== HSPB1-associated protein 1 (Hspbap1), Rattus norvegicus ==

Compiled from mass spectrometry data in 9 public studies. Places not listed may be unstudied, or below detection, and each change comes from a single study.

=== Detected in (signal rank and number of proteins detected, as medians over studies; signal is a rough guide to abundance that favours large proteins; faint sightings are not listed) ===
• heart primordium [no. 1200 of 7200 (1 study)]
• INS-1 832/13 cells [no. 1400 of 3200 (1 study)]
• primitive heart tube [no. 2700 of 7100 (1 study)]
• RCS cells [no. 2300 of 3400 (1 study)]
• PC12 cells [no. 2600 of 3900 (1 study)]
• cultured neuronal cells [no. 3600 of 6300 (1 study)]
• INS-1 cells [no. 3300 of 5000 (1 study)]
• INS-1E cells [no. 5000 of 10000 (1 study)]
• neurointermediate lobe of pituitary [no. 4600 of 7300 (2 studies, 4500 to 4600)]

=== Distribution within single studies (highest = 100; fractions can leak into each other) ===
• fractions of INS-1E cells: cytoplasm 100, whole 40, membranes 4, nucleus 4

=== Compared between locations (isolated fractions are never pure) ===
• cytoplasm vs total lysate — Rattus norvegicus INS-1E cells — 2x higher (n=3)
• membrane fraction vs total lysate — Rattus norvegicus INS-1E cells — 13x lower (n=3)
• nucleus vs total lysate — Rattus norvegicus INS-1E cells — 11x lower (n=3)